WDR73, Integrator complex assembly factor WDR73 in Homo sapiens

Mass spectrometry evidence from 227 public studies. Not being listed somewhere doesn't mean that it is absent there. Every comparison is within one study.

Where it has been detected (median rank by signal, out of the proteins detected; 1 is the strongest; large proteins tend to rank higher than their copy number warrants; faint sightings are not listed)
* hESC-derived organoids — #1600 of 7200 (1 study)
* MDA-MB-231-LM2 cells — #1900 of 5600 (1 study)
* iPSC-derived midbrain progenitor cells — #2300 of 6700 (1 study)
* H460 cells — #2400 of 6500 (1 study)
* OV231 cells — #2700 of 7200 (1 study)
* differentiated neural progenitor cells — #2500 of 5900 (1 study)
* neural progenitor cells — #3000 of 7500 (2 studies, 2800 to 3200)
* BT-474 cells — #2800 of 5800 (4 studies, 1700 to 4200)
* renal proximal tubular epithelial cells (Homo sapiens with BK polyomavirus) — #3100 of 7500 (1 study)
* mammary epithelial and breast cancer cell lines — #2400 of 4300 (1 study)
* renal proximal tubular epithelial cells — #3200 of 7500 (1 study)
* MCF7 and T47D cells — #3200 of 7400 (1 study)
* QBI-293 cells — #3200 of 7000 (1 study)
* skin organoid epidermis — #3200 of 7100 (1 study)
* HEK293T cells — #3200 of 7000 (23 studies, middle half 2600 to 3600)
* A549-ACE2 cells (Homo sapiens with Severe acute respiratory syndrome coronavirus 2) — #3000 of 5700 (2 studies, 2500 to 3500)
* Flp-In 293 cells — #3500 of 7700 (1 study)
* vertebra bone marrow — #2900 of 5400 (1 study)
* OV81.2 cells — #3400 of 7200 (1 study)
* urothelial cells — #3500 of 7500 (1 study)
* T47D cells — #3100 of 5700 (4 studies, 1700 to 3800)
* MDA-MB-231 cells — #3000 of 5600 (3 studies, 2100 to 6200)
* urothelial cells (Homo sapiens with BK polyomavirus) — #3600 of 7500 (1 study)
* OVCAR-3 cells — #3900 of 8700 (2 studies, 3100 to 4600)
* BT-549 cells — #2900 of 4800 (1 study)
* 1321N1 cells — #4300 of 11000 (1 study)
* MIA PaCa-2 cells — #3300 of 6100 (3 studies, 2400 to 4300)
* SK-BR-3 cells — #3100 of 5600 (1 study)
* HAP1 cells — #3600 of 7400 (6 studies, 3100 to 4200)
* MCF10A cells — #3200 of 5600 (1 study)
* OECM-1 cells — #3500 of 6700 (1 study)
* A549 cells (Homo sapiens with Influenza A virus) — #3500 of 6800 (2 studies, 3100 to 4000)
* brain organoids (Homo sapiens with Oropouche virus) — #3200 of 5200 (1 study)
* A375 cells — #3700 of 7100 (4 studies, 3000 to 4100)
* KM12C cells — #3600 of 6800 (1 study)
* DAOY cells — #3700 of 7000 (1 study)
* exocrine pancreas — #3600 of 6700 (1 study)
* neural stem cells — #4100 of 8400 (2 studies, 3800 to 4300)
* iPSC-derived neuronal cells — #3900 of 7600 (1 study)
* HaCaT cells (Homo sapiens with Human alphaherpesvirus 1) — #3400 of 5800 (1 study)
* SH-SY5Y cells — #4100 of 8600 (6 studies, 3900 to 5400)
* prostate cancer cells — #4400 of 9600 (1 study)
* A549 cells — #4000 of 7700 (10 studies, middle half 3600 to 4400)
* PEO1 cells — #3600 of 6300 (1 study)
* NT2-D1 cells — #3200 of 5000 (1 study)
* MDA-MB-468 cells — #4100 of 8200 (2 studies, 3200 to 5100)
* cerebral organoids — #3900 of 7300 (2 studies, 2700 to 5100)
* Jurkat cells — #4000 of 7500 (8 studies, middle half 3500 to 4300)
* A549-ACE2 cells — #3500 of 5700 (2 studies, 3400 to 3600)
* SUM159PT cells — #3700 of 6400 (2 studies, 3100 to 4300)
* PANC-1 cells — #4100 of 7800 (3 studies, 3600 to 4900)
* LM2 cells — #4000 of 7400 (1 study)
* SK-MEL-2 cells — #3800 of 6600 (1 study)
* melanoma cells — #4100 of 7400 (1 study)
* lymphoma cell lines — #4500 of 9100 (1 study)
* Capan-2 cells — #3300 of 4900 (1 study)
* HEK293 cells — #4000 of 7200 (20 studies, middle half 3400 to 4600)
* K562 cells — #4100 of 7300 (13 studies, middle half 3300 to 4200)
* HCT116 cells — #4300 of 7800 (9 studies, middle half 3300 to 4400)
* trophectoderm-like cells — #4500 of 8600 (1 study)
* LNCaP cells — #3900 of 6600 (3 studies, 3400 to 4200)
* U2OS cells — #4200 of 7600 (7 studies, 3100 to 5200)
* MCF-7 cells — #4200 of 7300 (12 studies, middle half 3300 to 4700)
* Ramos cells — #4000 of 6600 (1 study)
* fibroblasts — #4200 of 7300 (1 study)
* fibroblasts (Homo sapiens with Murine respirovirus) — #4200 of 7300 (1 study)
* cervical squamous cell carcinoma cells — #4000 of 6300 (1 study)
* DU145 cells — #3900 of 6200 (2 studies, 3700 to 4200)
* HaCaT cells — #4600 of 8400 (3 studies, 3300 to 5200)
* NCI-H1568 cells — #4200 of 7200 (1 study)
* induced neurons — #4600 of 8100 (2 studies, 3800 to 5300)
* H1299 cells — #4400 of 7500 (2 studies, 3800 to 5100)
* Caco-2 cells (Homo sapiens with Severe acute respiratory syndrome coronavirus 2) — #3900 of 5900 (2 studies, 3000 to 4900)
* 22Rv1 cells — #4200 of 6600 (2 studies, 4100 to 4200)
* BLM cells — #4500 of 7700 (1 study)
* embryonic stem cells — #4900 of 9000 (1 study)
* Caco-2 cells — #4000 of 5900 (2 studies, 3100 to 4800)
* SNU-C5 cells (Homo sapiens with Escherichia coli) — #4900 of 9100 (1 study)
* EA.hy926 cells — #4600 of 7900 (2 studies, 4500 to 4600)
* RKO cells — #4400 of 7300 (3 studies, 3900 to 4500)
* SNU-C5 cells — #4600 of 8000 (1 study)
* MEG-01 cells — #4600 of 7400 (1 study)
* iPSC-derived astrocytes (Homo sapiens with JC polyomavirus) — #4600 of 7600 (1 study)
* choroid plexus organoids — #4200 of 6300 (1 study)
* NCI-H2030 cells — #4700 of 7900 (1 study)
* DLD-1 cells — #5100 of 9300 (2 studies, 5000 to 5300)
* SEM cells — #4900 of 8100 (1 study)
* HepG2 cells — #4900 of 8200 (2 studies, 4700 to 5100)
* SW620 cells — #4500 of 6800 (3 studies, 4300 to 4600)
* K029A cells — #4400 of 6600 (1 study)
* LS1034 cells — #4800 of 7900 (1 study)
* HFFF2 cells — #4500 of 6700 (1 study)
* KM12SM cells — #4500 of 6700 (1 study)
* SK-MEL-147 cells — #4900 of 8000 (1 study)
* GAMG cells — #4700 of 7400 (1 study)
* Flp-In T-REx 293 cells — #5000 of 8300 (1 study)
* SW480 cells — #5000 of 8200 (4 studies, 4300 to 5400)
* 293T cells (Homo sapiens with Severe acute respiratory syndrome coronavirus 2) — #4800 of 7600 (1 study)
* foreskin fibroblasts — #4700 of 7200 (1 study)
* 293T cells — #4900 of 7600 (1 study)
* TEX cells — #4600 of 6800 (1 study)
* THP-1 macrophages — #4800 of 7100 (1 study)
* LPS141 cells — #5200 of 8200 (1 study)
* LNCaP AI cells — #4700 of 6700 (1 study)
* Calu-3 cells (Homo sapiens with Severe acute respiratory syndrome coronavirus 2) — #4900 of 7400 (3 studies, 4400 to 5000)
* SW1463 cells — #5300 of 8600 (1 study)
* A2780 cells — #5000 of 7600 (2 studies, 4500 to 5400)
* H441 cells — #5000 of 7600 (1 study)
* iPSC-derived retinal pigment epithelium — #5000 of 7600 (1 study)
* cancer cell lines — #4900 of 7300 (1 study)
* induced pluripotent stem cells — #5200 of 8000 (4 studies, 5000 to 5600)
* THP-1 macrophages (Homo sapiens with Vaccinia virus) — #4900 of 7200 (1 study)
* MV4-11 cells — #5000 of 7400 (3 studies, 4700 to 5100)
* MM.1S cells — #5300 of 8300 (1 study)
* glioblastoma cells — #5500 of 8700 (2 studies, 4800 to 6100)
* NCI-H1975 cells — #5200 of 7900 (1 study)
* HT-29 cells — #5400 of 8300 (4 studies, 4500 to 6200)
* SK-MEL-28 cells — #6400 of 11000 (1 study)
* HEK293 Flp-In cells — #5700 of 8400 (1 study)
* NALM-6 cells — #5600 of 8100 (1 study)
* medulloblastoma — #5700 of 8200 (1 study)
* medulloblastoma tumor — #5800 of 8300 (1 study)
* T-REx-293 cells — #6000 of 8900 (1 study)
* iPSC-derived dopaminergic neurons — #5900 of 8800 (1 study)
* embryoid bodies — #6300 of 9500 (1 study)
* NCI-H660 cells — #6400 of 9500 (1 study)
* kidney tubular epithelial cells — #6300 of 9200 (1 study)
* Huh7 cells — #6600 of 9800 (3 studies, 4700 to 6700)

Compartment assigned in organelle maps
* cytosol — NCI-H2009 cells, Flp-In 293 cells, HEK293 cells, SGBS adipocytes, SGBS preadipocytes

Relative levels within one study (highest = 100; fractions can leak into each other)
* MCF7 cells 100, LCC2 cells 98, HCC1187 cells 63, SK-BR-3 cells 62, down to HCC1937 cells 43
* MCF7 cells 100, T47D cells 73, CAL-51 cells 70, HCC38 cells 50, down to MDA-MB-157 cells 37
* HEK293T cells 100, Jurkat cells 66, SK-N-AS cells 39, CAL-33 cells 31
* HuH-6 cells 100, HLE cells 70, HLF cells 69, HuH-1 cells 60, down to SNU-387 cells 19
* SK-MEL-2 cells 100, MCF7 cells 90, K562 cells 85, Jurkat cells 79, down to A431 cells 23
* MIA PaCa-2 cells 100, PANC-1 cells 30, HPAC cells 16, AsPC-1 cells 13, down to Panc 10.05 cells 2
* Huh-6 cells 100, HLE cells 70, HLF cells 69, HuH-1 cells 60, down to PH5CH-LTm cells 14
* fractions of neural stem cells: cytosol 100, whole 82, nucleus 25

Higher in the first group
* primary B cells isolated from human peripheral blood and cultured | EBV infection (2 days) vs uninfected | 1.8x (n=3)
* primary B cells isolated from human peripheral blood and cultured | EBV infection (4 days) vs uninfected | 2.2x (n=3)
* human HEK293T cells | MG132 vs DMSO in complete medium | 1.7x (n=4)
* human HEK293T cells | MG132 vs DMSO in cysteine-free medium | 1.7x (n=4)
* hepatic progenitor cells (day 9 of differentiation) derived from human embryonic stem cells | HNF4A DNA-binding domain deletion vs wild type, at day 9 | 1.6x (n=4)
* immature hepatocytes (day 16 of differentiation) derived from human embryonic stem cells | HNF4A DNA-binding domain deletion vs wild type, at day 16 | quantified only in Day 16 DBD mutant (n=4)
* proliferative early-passage human IMR90 lung fibroblasts | Inflachromene (5 days) vs untreated | 2x (n=3)
* H9 human embryonic stem cells differentiating into induced neurons by NGN2 induction | day 4 vs day 0 of neuronal differentiation | 1.4x (n=2)
* H9 human embryonic stem cells differentiating into induced neurons by NGN2 induction | day 6 vs day 0 of neuronal differentiation | 1.6x (n=2)
* H9 human embryonic stem cells differentiating into induced neurons by NGN2 induction | day 8 vs day 0 of neuronal differentiation | 1.7x (n=2)
* H9 human embryonic stem cells differentiating into induced neurons by NGN2 induction | day 10 vs day 0 of neuronal differentiation | 1.7x (n=2)
* H9 human embryonic stem cells differentiating into induced neurons by NGN2 induction | day 12 vs day 0 of neuronal differentiation | 1.7x (n=2)
* laser-microdissected inner epidermis (excluding stratum corneum) of human skin biopsies | lesional vs non-lesional skin of psoriasis patients | 1.7x (n=8)
* laser-microdissected inner epidermis (excluding stratum corneum) of human skin biopsies | lesional psoriasis skin vs healthy control skin | 2.3x (n=8)
* human K029A melanoma cells | chronic BRAF-inhibitor resistant vs parental, both DMSO-treated | 1.9x (n=3)
* human LM3 hepatocellular carcinoma cells | MALAT1 knockdown vs negative control | quantified only in MALAT1 knockdown (n=3)
* human LNCaP prostate cancer cells vs human RWPE-1 benign prostate epithelial cells | LNCaP prostate cancer cells vs benign RWPE-1 cells, both in MEM | 1.5x (n=3)
* IL-2 expanded human MAIT cells isolated from blood and cultured | stimulation (anti-CD3/CD28, IL-12, IL-18, 18 h) vs IL-2 only | 1.6x (n=4)
* human MCF-7 breast cancer cells FACS-sorted from 3D spheroids | co-culture with neural progenitor cells vs spheroids alone | 1.3x (n=4)
* human pluripotent stem cells differentiating into cerebral organoids | 4 days vs 0 min of differentiation | 1.4x (n=4)
* human pluripotent stem cells differentiating into cerebral organoids | 8 days vs 0 min of differentiation | 1.5x (n=4)
* human U251 glioblastoma cells under continuous temozolomide treatment | temozolomide for 6 days vs untreated | 1.5x (n=5)

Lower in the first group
* human HCT116 cells | indisulam (24 h) vs DMSO | 1.5x (n=6)
* human HEK293T cells | chronic heat stress 39 °C for 1 day vs 37 °C, Hsp90α knockout | 1.7x (n=3)
* human HEK293T cells | chronic heat stress 39 °C for 1 day vs 37 °C, Hsp90β knockout | 1.7x (n=3)
* human HEK293T cells | DMAC1 knockout vs wild type | 1.5x (n=3)
* human HL-60 acute myeloid leukemia cells | venetoclax-azacitidine resistant subline vs parental | 1.9x (n=4)
* human KOLF2.1J iPSCs differentiated into neurons in culture | day 21 of neuronal differentiation vs undifferentiated iPSCs | 1.6x (n=5)
* human Ff-I01 iPSCs differentiated into hepatocyte-like cells in 2D culture | day 17 of differentiation vs day 0 iPSCs | 2.4x (n=2)
* human LUHMES cells differentiated towards neurons in culture | day 15 of differentiation vs day 0, wild type | 2.9x (n=3)
* human MDA-MB-231 breast cancer cells | WEHI-092 (6 h) vs DMSO | 1.5x (n=5)
* pancreatic cells differentiated in vitro from human embryonic stem cell line HUES8 | day 59 duct-like organoids vs day 13 pancreatic progenitors | 1.5x (n=3)
* human PC3 prostate cancer cells vs human RWPE-1 benign prostate epithelial cells | PC3 prostate cancer cells vs benign RWPE-1 cells, both in MEM | 1.6x (n=3)
* human ReNcell neural stem cells differentiated into neurons | day 8 vs day 0 of neuronal induction, 2D culture | 1.7x (n=2)
* human ReNcell neural stem cells differentiated into neurons | day 18 vs day 0 of neuronal induction, 2D culture | 1.7x (n=2)
* human SW1222 colorectal cancer cells | hypoxia vs normoxia, both at pH 7.4 | 1.9x (n=3)
* human SW1222 colorectal cancer cells | hypoxia vs normoxia, both at pH 6.4 | 1.7x (n=3)
* human SW1222 colorectal cancer cells | acidic pH 6.4 vs pH 7.4, both in hypoxia | 2x (n=3)
* intact dorsal forebrain-enriched telencephalic organoids grown from human H9 embryonic stem cells | day 60 vs day 40 | 1.4x (n=3)
* intact dorsal forebrain-enriched telencephalic organoids grown from human H9 embryonic stem cells | day 90 vs day 60 | 1.3x (n=3)

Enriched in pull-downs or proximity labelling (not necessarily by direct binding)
* APEX2 proximity-labelling streptavidin pull-downs from human HEK293 Flp-In T-REx cells | APEX2-ULK1 vs APEX2 alone, both with FIP200 siRNA | 2.5x (n=3)
* pull-downs from the cytoplasmic fraction of DSP-crosslinked human HEK293-F cells | anti-CCT3 IP vs mock IgG IP, cytoplasmic fraction | quantified only in cytoplasm CCT3 (n=4)

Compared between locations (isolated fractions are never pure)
* Homo sapiens CD4+ T cells | nucleus vs cytosol, resting cells | 1.8x lower (n=3)
* Homo sapiens CD4+ T cells | membrane/organelle fraction vs cytosol, resting cells | 1.6x lower (n=3)
* Homo sapiens HEK293F cells | nuclear fraction vs cytoplasmic fraction | 1.7x lower (n=4)
* Homo sapiens | HLE cells vs PH5CH hepatocytes | 2.6x higher (n=3)
* human neural stem cells | nucleus vs whole cell input | 3x lower (n=4)
* human neural stem cells | nucleus vs cytosol | 4x lower (n=4)